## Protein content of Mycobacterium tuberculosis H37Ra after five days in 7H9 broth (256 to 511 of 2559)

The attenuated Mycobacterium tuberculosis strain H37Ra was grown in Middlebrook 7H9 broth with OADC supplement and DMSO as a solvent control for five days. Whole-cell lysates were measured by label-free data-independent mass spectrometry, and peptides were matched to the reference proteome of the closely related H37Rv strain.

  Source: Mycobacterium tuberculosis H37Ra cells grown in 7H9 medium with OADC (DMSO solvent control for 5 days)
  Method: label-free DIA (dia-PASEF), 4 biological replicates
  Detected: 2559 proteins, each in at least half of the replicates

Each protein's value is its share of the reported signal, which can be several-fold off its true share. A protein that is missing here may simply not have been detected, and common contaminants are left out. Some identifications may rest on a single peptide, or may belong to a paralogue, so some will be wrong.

Aspartate aminotransferase (Rv3722c): 0.091%; Probable enoyl-CoA hydratase EchA16 (Enoyl hydrase) (Unsaturated acyl-CoA hydratase) (Crotonase) (echA16): 0.091%; RNA polymerase sigma factor SigA (sigA): 0.09%; Beta sliding clamp (dnaN): 0.09%; Endoribonuclease MazF4 (mazF4): 0.09%; Uncharacterized ABC transporter permease Rv0072 (Rv0072): 0.09%; Large ribosomal subunit protein uL1 (rplA): 0.089%; Conserved protein (Rv2237A): 0.089%; S-adenosyl-L-methionine-dependent methyltransferase (Rv2751): 0.089%; Triosephosphate isomerase (tpiA): 0.088%; Aminopeptidase N (pepN): 0.088%; Conserved protein (Rv1598c): 0.088%; Uncharacterized zinc protease Rv2782c (Rv2782c): 0.088%; Uncharacterized ABC transporter ATP-binding protein Rv2564 (Rv2564): 0.088%; Serine/threonine-protein kinase PknD (pknD): 0.087%; Probable oxidoreductase (Rv3777): 0.087%; Conserved protein (Rv3099c): 0.087%; Alanine dehydrogenase (ald): 0.086%.
Glutamate synthase [NADPH] large chain (gltB): 0.086%; Cytochrome bc1 complex Rieske iron-sulfur subunit (qcrA): 0.086%; Conserved protein (Rv2061c): 0.085%; Conserved protein (Rv2410c): 0.085%; Conserved protein (Rv0925c): 0.085%; Small ribosomal subunit protein bS16 (rpsP): 0.085%; Isocitrate dehydrogenase [NADP] 2 (icd-2): 0.084%; Long-chain-fatty-acid--AMP ligase FadD28 (fadD28): 0.084%; Probable adenylyltransferase/sulfurtransferase MoeZ (moeZ): 0.084%; ESX-3 secretion system ATPase EccB3 (eccB3): 0.083%; Large ribosomal subunit protein bL19 (rplS): 0.083%; ESX-5 secretion-associated protein EspG5 (espG5): 0.082%; Conserved protein (Rv0580c): 0.082%; Haloalkane dehalogenase 2 (dhmA2): 0.082%; Probable beta-ketoacyl CoA thiolase FadA3 (fadA3): 0.081%; DNA polymerase I (polA): 0.081%; Riboflavin biosynthesis protein RibD (ribD): 0.081%; Phosphoribosylformylglycinamidine synthase subunit PurL (purL): 0.081%.
Conserved protein (Rv3850): 0.081%; ATP synthase subunit b-delta (atpFH): 0.081%; Possible acyl-CoA dehydrogenase FadE36 (fadE36): 0.08%; ATP-dependent Clp protease proteolytic subunit 1 (clpP1): 0.08%; Probable PhiRv1 phage protein (Rv1582c): 0.08%; Putative cystathionine beta-lyase (Rv2294): 0.08%; UDP-N-acetylmuramoyl-tripeptide--D-alanyl-D-alanine ligase (murF): 0.08%; Putative antitoxin VapB10 (vapB10): 0.079%; Uncharacterized oxidoreductase Rv0927c (Rv0927c): 0.078%; Adenylosuccinate synthetase (purA): 0.078%; LexA repressor (lexA): 0.077%; Probable diacyglycerol O-acyltransferase tgs1 (tgs1): 0.077%; Trehalose synthase/amylase TreS (treS): 0.077%; Carbonic anhydrase 2 (mtcA2): 0.077%; Probable integral membrane cytochrome D ubiquinol oxidase (Subunit I) CydA (Cytochrome BD-I oxidase subunit I) (cydA): 0.077%; Uncharacterized protein Rv2030c (Rv2030c): 0.077%; 2,3-bisphosphoglycerate-dependent phosphoglycerate mutase (gpmA): 0.076%; Conserved protein (Rv3688c): 0.075%.
Phosphatase Rv3376 (Rv3376): 0.075%; Possible Mce-family lipoprotein LprK (Mce-family lipoprotein Mce1E) (lprK): 0.075%; Trk system potassium uptake protein TrkA (trkA): 0.075%; Probable endonuclease 4 (end): 0.075%; Uncharacterized protein Rv0906 (Rv0906): 0.075%; Methionine aminopeptidase 2 (map): 0.075%; Ribonucleoside-diphosphate reductase subunit alpha (nrdE): 0.075%; Enolase (eno): 0.075%; Small ribosomal subunit protein uS3 (rpsC): 0.075%; Small ribosomal subunit protein uS12 (rpsL): 0.075%; ESX-1 secretion system protein EccCb1 (eccCb1): 0.074%; UDP-N-acetylmuramoyl-L-alanyl-D-glutamate--2,6-diaminopimelate ligase (murE): 0.074%; Conserved protein (Rv1769): 0.074%; Probable O-methyltransferase Rv1220c (Rv1220c): 0.074%; Uncharacterized protein Rv0569 (Rv0569): 0.074%; ATP-dependent Clp protease ATP-binding subunit ClpC1 (clpC1): 0.073%; Nucleoside diphosphate kinase (ndkA): 0.072%; Adenosine kinase (adoK): 0.072%.
Cation-transporting P-type ATPase B (ctpB): 0.072%; 1D-myo-inositol 2-acetamido-2-deoxy-alpha-D-glucopyranoside deacetylase (mshB): 0.071%; Probable cystathionine beta-synthase Rv1077 (cbs): 0.071%; Ribonuclease E (rne): 0.071%; Probable oxidoreductase (Rv2129c): 0.071%; Protein translocase subunit SecY (secY): 0.071%; Conserved protein (Rv3205c): 0.071%; Conserved protein (Rv2510c): 0.071%; Putative S-adenosyl-L-methionine-dependent methyltransferase Rv0731c (Rv0731c): 0.071%; Esterase Rv0045c (Rv0045c): 0.07%; Conserved protein (Rv3075c): 0.07%; Nicotinate-nucleotide pyrophosphorylase [carboxylating] (nadC): 0.07%; Small ribosomal subunit protein uS9 (rpsI): 0.07%; Bacterial proteasome activator (bpa): 0.069%; Succinate-semialdehyde dehydrogenase [NADP(+)] 1 (gabD1): 0.069%; Probable diacyglycerol O-acyltransferase tgs2 (tgs2): 0.068%; Small ribosomal subunit protein bS6 (rpsF): 0.068%; Conserved protein (Rv0530): 0.068%.
N5-carboxyaminoimidazole ribonucleotide synthase (purK): 0.068%; Glucose-1-phosphate thymidylyltransferase (rmlA): 0.068%; Acetyl-coenzyme A synthetase (acsA): 0.068%; Uncharacterized NTE family protein Rv2565 (Rv2565): 0.068%; Fumarate hydratase class II (fumC): 0.068%; Probable transcriptional regulatory protein (Rv1167c): 0.067%; Arginine deiminase (arcA): 0.067%; Conserved protein (Rv3463): 0.067%; Conserved protein (Rv3311): 0.067%; Conserved protein (Rv1637c): 0.067%; Large ribosomal subunit protein bL33B (rpmG2): 0.067%; Transaldolase (tal): 0.066%; Bifunctional purine biosynthesis protein PurH (purH): 0.066%; Conserved protein (Rv2619c): 0.066%; Phenolphthiocerol/phthiocerol polyketide synthase subunit C (ppsC): 0.066%; Methoxy mycolic acid synthase MmaA3 (mmaA3): 0.066%; Pup--protein ligase (pafA): 0.066%; Probable uroporphyrin-III C-methyltransferase HemD (Uroporphyrinogen III methylase) (Urogen III methylase) (SUMT) (Urogen III methylase) (UROM) (hemD): 0.065%.
Probable integral membrane protein (Rv2113): 0.065%; Conserved protein (Rv3369): 0.065%; NAD-specific glutamate dehydrogenase (gdh): 0.065%; Medium/long-chain-fatty-acid--CoA ligase FadD6 (fadD6): 0.065%; Alanine--tRNA ligase (alaS): 0.064%; Coproheme decarboxylase (chdC): 0.064%; Proteasome-associated ATPase (mpa): 0.064%; Probable conserved ATP-binding protein ABC transporter (Rv1463): 0.064%; ESX-1 secretion-associated protein EspI (espI): 0.064%; Probable transcriptional regulatory protein (Probably TetR-family) (Rv3167c): 0.064%; Mce-family protein Mce1F (mce1F): 0.063%; Small ribosomal subunit protein uS13 (rpsM): 0.063%; Cyclopropane mycolic acid synthase 2 (cmaA2): 0.063%; Trehalose monomycolate exporter MmpL3 (mmpL3): 0.063%; Probable lipase LipE (lipE): 0.063%; Probable exodeoxyribonuclease III protein XthA (Exonuclease III) (EXO III) (AP endonuclease VI) (xthA): 0.063%; ESX-5 secretion system ATPase EccB5 (eccB5): 0.063%; Peptidyl-prolyl cis-trans isomerase A (ppiA): 0.063%.
Arginine--tRNA ligase (argS): 0.063%; Sulfite reductase [ferredoxin] (sir): 0.063%; Chaperone protein DnaJ 2 (dnaJ2): 0.062%; Corrinoid adenosyltransferase (Rv1314c): 0.062%; Phosphoribosylformylglycinamidine cyclo-ligase (purM): 0.062%; Protein translocase subunit SecA 1 (secA1): 0.062%; ESX-1 secretion system protein EccD1 (eccD1): 0.062%; Carboxylic ester hydrolase LipN (lipN): 0.062%; Aspartyl/glutamyl-tRNA(Asn/Gln) amidotransferase subunit B (gatB): 0.062%; NAD(P) transhydrogenase subunit alpha part 1 (pntAa): 0.062%; Probable restriction system protein Mrr (mrr): 0.062%; Probable nonspecific lipid-transfer protein (Rv1627c): 0.062%; Conserved protein (Rv1069c): 0.062%; Methyltransferase (Rv3528c): 0.062%; Heat shock protein Hsp (Heat-stress-induced ribosome-binding protein A) (hsp): 0.062%; Peptide chain release factor 2 (prfB): 0.061%; Putative amidase AmiC (amiC): 0.061%; Uncharacterized protein Rv0885 (Rv0885): 0.061%.
Possible two component system response transcriptional positive regulator PhoP (phoP): 0.061%; Possible transcriptional regulatory protein (Rv1776c): 0.061%; Possible epoxide hydrolase EphF (Epoxide hydratase) (Arene-oxide hydratase) (ephF): 0.061%; Pup deamidase/depupylase (dop): 0.06%; Peptide deformylase (def): 0.06%; 3-alpha-(or 20-beta)-hydroxysteroid dehydrogenase (fabG3): 0.06%; Probable transcriptional regulatory protein (Possibly TetR-family) (Rv0144): 0.06%; Cystathionine gamma-synthase (metB): 0.06%; DNA 3'-5' helicase XPB (XPB): 0.06%; Pyruvate dehydrogenase E1 component (aceE): 0.06%; Phosphoserine phosphatase SerB2 (serB2): 0.06%; Conserved protein (Rv1944c): 0.06%; Dihydrolipoyl dehydrogenase (lpdC): 0.059%; Probable acyl-CoA dehydrogenase FadE4 (fadE4): 0.059%; Universal stress protein Rv3134c (Rv3134c): 0.059%; Probable conserved Mce associated membrane protein (Rv0178): 0.059%; Universal stress protein Rv2624c (Rv2624c): 0.059%; Mannose-1-phosphate guanylyltransferase (manB): 0.059%.
Nonaprenyl diphosphate synthase (grcC1): 0.059%; Iron-dependent repressor IdeR (ideR): 0.059%; Hydroxymycolate synthase MmaA4 (mmaA4): 0.059%; Putative glyoxylase CFP32 (cfp32): 0.059%; DNA gyrase subunit B (gyrB): 0.059%; Uroporphyrinogen decarboxylase (hemE): 0.058%; NADH-quinone oxidoreductase subunit E (nuoE): 0.058%; Alpha-keto-acid decarboxylase (kdc): 0.058%; 3-oxoacyl-[acyl-carrier-protein] reductase MabA (mabA): 0.058%; Probable short-chain type dehydrogenase/reductase (Rv3485c): 0.058%; Probable quinone reductase Qor (NADPH:quinone reductase) (Zeta-crystallin homolog protein) (qor): 0.058%; Conserved alanine and arginine rich protein (Rv2731): 0.058%; Phenyloxazoline synthase MbtB (mbtE): 0.058%; Energy-dependent translational throttle protein EttA (ettA): 0.058%; Glutamyl-tRNA(Gln) amidotransferase subunit C (gatC): 0.058%; Cysteine--tRNA ligase (cysS): 0.058%; Probable transcriptional regulatory protein Rv2603c (Rv2603c): 0.057%; Possible enoyl-CoA hydratase EchA21 (Enoyl hydrase) (Unsaturated acyl-CoA hydratase) (Crotonase) (echA21): 0.057%.
Possible transmembrane protein (Rv0426c): 0.057%; Uncharacterized ABC transporter ATP-binding protein Rv0073 (Rv0073): 0.057%; Possible enoyl-CoA hydratase EchA9 (Enoyl hydrase) (Unsaturated acyl-CoA hydratase) (Crotonase) (echA9): 0.056%; Conserved protein (Rv3813c): 0.056%; Aminomethyltransferase (gcvT): 0.056%; Putative cytochrome P450 140 (cyp140): 0.056%; Large ribosomal subunit protein uL18 (rplR): 0.056%; Thioredoxin-like reductase Rv2466c (Rv2466c): 0.056%; Possible bifunctional enzyme long-chain acyl-CoA synthase and lipase (Rv1683): 0.056%; Conserved protein (Rv2694c): 0.056%; Maltokinase (mak): 0.056%; Conserved protein TB16.3 (TB16.3): 0.055%; Large ribosomal subunit protein bL32 (rpmF): 0.055%; 8-oxo-(d)GTP phosphatase (mutT1): 0.055%; Mycothiol S-conjugate amidase (mca): 0.055%; Polyphosphate kinase (ppk): 0.055%; Conserved protein (Rv3269): 0.055%; Lipoarabinomannan carrier protein LprG (lprG): 0.055%.
AhpC-TSA domain-containing protein (Rv1676): 0.055%; Conserved protein (Rv3046c): 0.055%; RNA polymerase-binding protein RbpA (rbpA): 0.054%; Probable short chain alcohol dehydrogenase/reductase (Rv3057c): 0.054%; Glycerol-3-phosphate dehydrogenase 2 (glpD2): 0.054%; Probable acyl-CoA dehydrogenase FadE15 (fadE15): 0.054%; Multidrug resistance protein B homolog (emrB): 0.054%; Uncharacterized protein Rv0036c (Rv0036c): 0.054%; Branched-chain-amino-acid aminotransferase (ilvE): 0.054%; Dihydropteroate synthase (folP1): 0.054%; Peptide chain release factor 1 (prfA): 0.054%; Purine nucleoside phosphorylase (punA): 0.053%; Isoniazid-induced protein IniC (iniC): 0.053%; Threonine--tRNA ligase (thrS): 0.053%; Succinate--CoA ligase [ADP-forming] subunit alpha (sucD): 0.053%; Acetolactate synthase large subunit IlvB1 (ilvB1): 0.053%; Large ribosomal subunit protein uL4 (rplD): 0.053%; Probable phosphatase Rv3661 (Rv3661): 0.053%.
Large ribosomal subunit protein bL9 (rplI): 0.053%; Phenylalanine--tRNA ligase beta subunit (pheT): 0.053%; Possible protease IV SppA (Endopeptidase IV) (Signal peptide peptidase) (sppA): 0.053%; Probable methanol dehydrogenase transcriptional regulatory protein MoxR2 (moxR2): 0.052%; GDP-mannose 4,6-dehydratase (gmdA): 0.052%; Possible conserved secreted protein (Rv0383c): 0.052%; Ferredoxin reductase (Rv0688): 0.052%; Uncharacterized protein Rv2901c (Rv2901c): 0.052%; Phosphate-specific transport system accessory protein PhoU homolog 1 (phoU1): 0.052%; Chromosomal replication initiator protein DnaA (dnaA): 0.052%; Probable oxidoreductase EphD (ephD): 0.052%; DNA topoisomerase 1 (topA): 0.051%; Probable acyl-CoA dehydrogenase FadE8 (fadE8): 0.051%; Cytochrome bc1 complex cytochrome b subunit (qcrB): 0.051%; Putative lipoprotein LprH (lprH): 0.051%; Biotin-dependent acetyl-/propionyl-coenzyme A carboxylase beta6 subunit (accD6): 0.051%; Uncharacterized oxidoreductase Rv3410c (guaB3): 0.051%; Small ribosomal subunit protein uS19 (rpsS): 0.051%.
Probable chromosome-partitioning protein ParB (parB): 0.051%; Conserved protein (Rv3256c): 0.051%; Decaprenylphosphoryl-2-keto-beta-D-erythro-pentose reductase (dprE2): 0.051%; Putative DNA-binding protein Rv0500A (Rv0500A): 0.05%; Lipoprotein LprA (lprA): 0.05%; Mycoketide-CoA synthase (pks12): 0.05%; Dihydrolipoyllysine-residue acyltransferase component of branched-chain alpha-ketoacid dehydrogenase complex (bkdC): 0.05%; Inositol-3-phosphate synthase (ino1): 0.05%; ATP synthase subunit b (atpF): 0.05%; Large ribosomal subunit protein uL3 (rplC): 0.05%; Possible oxidoreductase (Rv1855c): 0.05%; ESX-1 secretion-associated protein EspH (espH): 0.05%; dUTPase (Rv2699c): 0.05%; Probable O-methyltransferase Rv1703c (Rv1703c): 0.049%; 3-isopropylmalate dehydrogenase (leuB): 0.049%; Oligoribonuclease (orn): 0.049%; Molybdopterin synthase catalytic subunit 2 (moaE2): 0.049%; Probable sugar transferase (Rv1516c): 0.049%.
Anti-sigma-K factor RskA (rskA): 0.049%; Putative 4-hydroxy-4-methyl-2-oxoglutarate aldolase (rraA): 0.048%; Conserved protein (Rv1919c): 0.048%; FHA domain-containing protein (Rv3863): 0.048%.